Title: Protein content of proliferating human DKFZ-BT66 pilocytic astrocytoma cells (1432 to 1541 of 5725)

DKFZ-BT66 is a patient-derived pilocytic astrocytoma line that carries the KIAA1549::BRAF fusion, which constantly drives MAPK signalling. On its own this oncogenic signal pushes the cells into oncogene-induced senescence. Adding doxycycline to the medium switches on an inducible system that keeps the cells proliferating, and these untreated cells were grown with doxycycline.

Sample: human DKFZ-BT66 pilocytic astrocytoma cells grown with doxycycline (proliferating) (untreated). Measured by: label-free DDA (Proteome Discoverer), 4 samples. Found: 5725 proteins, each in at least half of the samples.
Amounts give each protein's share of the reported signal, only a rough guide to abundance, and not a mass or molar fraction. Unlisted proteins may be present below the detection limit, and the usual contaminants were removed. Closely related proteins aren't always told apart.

Rank,Gene,Protein,Share (ppm)
1432,CUL4B,Cullin-4B,89
1433,HEXA,Beta-hexosaminidase subunit alpha,88
1434,MTAP,S-methyl-5'-thioadenosine phosphorylase,88
1435,AIMP2,Aminoacyl tRNA synthase complex-interacting multifunctional protein 2,88
1436,NIPSNAP2,Protein NipSnap homolog 2,88
1437,RNPS1,RNA-binding protein with serine-rich domain 1,88
1438,QSOX1,Sulfhydryl oxidase 1,88
1439,ASAP1,"Arf-GAP with SH3 domain, ANK repeat and PH domain-containing protein 1",88
1440,CERS2,Ceramide synthase 2,88
1441,MGST3,"Glutathione S-transferase 3, mitochondrial",88
1442,CDH13,Cadherin-13,88
1443,HSPA13,Heat shock 70 kDa protein 13,87
1444,BAIAP2,BAR/IMD domain-containing adapter protein 2,87
1445,LRBA,Lipopolysaccharide-responsive and beige-like anchor protein,87
1446,MYG1,MYG1 exonuclease,87
1447,CLTA,Clathrin light chain A,87
1448,KCTD12,BTB/POZ domain-containing protein KCTD12,87
1449,MRPL53,Large ribosomal subunit protein mL53,87
1450,RRAS2,Ras-related protein R-Ras2,87
1451,ECPAS,Proteasome adapter and scaffold protein ECM29,87
1452,RALB,Ras-related protein Ral-B,86
1453,DBR1,Lariat debranching enzyme,86
1454,RBM12,RNA-binding protein 12,86
1455,AP1M1,AP-1 complex subunit mu-1,86
1456,ESD,S-formylglutathione hydrolase,86
1457,PITPNM2,Membrane-associated phosphatidylinositol transfer protein 2,86
1458,ATP6V0D1,V-type proton ATPase subunit d 1,86
1459,TIMM13,Mitochondrial import inner membrane translocase subunit Tim13,86
1460,PALS2,Protein PALS2,86
1461,M6PR,Cation-dependent mannose-6-phosphate receptor,86
1462,OTUB1,Ubiquitin thioesterase OTUB1,86
1463,SMS,Spermine synthase,86
1464,PTPN1,Tyrosine-protein phosphatase non-receptor type 1,86
1465,APOO,MICOS complex subunit MIC26,85
1466,SRSF10,Serine/arginine-rich splicing factor 10,85
1467,MPRIP,Myosin phosphatase Rho-interacting protein,85
1468,ANKFY1,Rabankyrin-5,85
1469,CEP41,Centrosomal protein of 41 kDa,85
1470,CDC5L,Cell division cycle 5-like protein,85
1471,USP36,Ubiquitin carboxyl-terminal hydrolase 36,85
1472,POLR2A,DNA-directed RNA polymerase II subunit RPB1,85
1473,ISOC2,Isochorismatase domain-containing protein 2,84
1474,ISYNA1,Inositol-3-phosphate synthase 1,84
1475,SH3PXD2B,SH3 and PX domain-containing protein 2B,84
1476,TM9SF4,Transmembrane 9 superfamily member 4,84
1477,TOM1,Target of Myb1 membrane trafficking protein,84
1478,NRP2,Neuropilin-2,84
1479,POLR2B,DNA-directed RNA polymerase II subunit RPB2,84
1480,HINT2,Adenosine 5'-monophosphoramidase HINT2,84
1481,RAVER1,Ribonucleoprotein PTB-binding 1,83
1482,XPOT,Exportin-T,83
1483,HACD3,Very-long-chain (3R)-3-hydroxyacyl-CoA dehydratase 3,83
1484,FAU,Ubiquitin-like FUBI-ribosomal protein eS30 fusion protein,83
1485,KRT18,"Keratin, type I cytoskeletal 18",83
1486,FIP1L1,Pre-mRNA 3'-end-processing factor FIP1,83
1487,RPL19,Large ribosomal subunit protein eL19,83
1488,MIA3,Transport and Golgi organization protein 1 homolog,83
1489,CIRBP,Cold-inducible RNA-binding protein,83
1490,LAMB2,Laminin subunit beta-2,83
1491,CHCHD6,MICOS complex subunit MIC25,83
1492,MTPN,Myotrophin,83
1493,PPT1,Palmitoyl-protein thioesterase 1,83
1494,FTH1,Ferritin heavy chain,83
1495,DDAH1,"N(G),N(G)-dimethylarginine dimethylaminohydrolase 1",83
1496,MRPL21,Large ribosomal subunit protein bL21m,83
1497,CAVIN3,Caveolae-associated protein 3,83
1498,GPS1,COP9 signalosome complex subunit 1,83
1499,CPOX,"Oxygen-dependent coproporphyrinogen-III oxidase, mitochondrial",83
1500,GNL1,Guanine nucleotide-binding protein-like 1,83
1501,RAB3GAP2,Rab3 GTPase-activating protein non-catalytic subunit,82
1502,PDCD5,Programmed cell death protein 5,82
1503,HDHD3,Haloacid dehalogenase-like hydrolase domain-containing protein 3,82
1504,FZD1,Frizzled-1,82
1505,EIF4E,Eukaryotic translation initiation factor 4E,82
1506,NOP2,28S rRNA (cytosine(4447)-C(5))-methyltransferase,82
1507,BTF3,Transcription factor BTF3,82
1508,GSTK1,Glutathione S-transferase kappa 1,82
1509,ACAT2,"Acetyl-CoA acetyltransferase, cytosolic",82
1510,SART3,"Spliceosome associated factor 3, U4/U6 recycling protein",82
1511,BRAT1,Integrator complex assembly factor BRAT1,81
1512,PSMB3,Proteasome subunit beta type-3,81
1513,PFN2,Profilin-2,81
1514,U2SURP,U2 snRNP-associated SURP motif-containing protein,81
1515,PLEK2,Pleckstrin-2,81
1516,SNX9,Sorting nexin-9,81
1517,NUP62,Nuclear pore glycoprotein p62,81
1518,EIF1,Eukaryotic translation initiation factor 1,81
1519,CLINT1,Clathrin interactor 1,81
1520,LPCAT1,Lysophosphatidylcholine acyltransferase 1,81
1521,PLAA,Phospholipase A-2-activating protein,81
1522,PSMD9,26S proteasome non-ATPase regulatory subunit 9,81
1523,XPO5,Exportin-5,81
1524,SYNE2,Nesprin-2,81
1525,TWF1,Twinfilin-1,81
1526,TRA2B,Transformer-2 protein homolog beta,81
1527,SH3BGRL3,SH3 domain-binding glutamic acid-rich-like protein 3,81
1528,SNRPF,Small nuclear ribonucleoprotein F,81
1529,TFG,Protein TFG,81
1530,PDS5A,Sister chromatid cohesion protein PDS5 homolog A,81
1531,TXLNA,Alpha-taxilin,80
1532,COPZ1,Coatomer subunit zeta-1,80
1533,TRMT1L,tRNA (guanine(27)-N(2))-dimethyltransferase,80
1534,STOM,Stomatin,80
1535,ARPC3,Actin-related protein 2/3 complex subunit 3,80
1536,NUDT5,ADP-sugar pyrophosphatase,80
1537,TIAL1,Nucleolysin TIAR,80
1538,SKP1,S-phase kinase-associated protein 1,80
1539,SLC39A14,Metal cation symporter ZIP14,80
1540,CDH2,Cadherin-2,80
1541,SEC24D,Protein transport protein Sec24D,80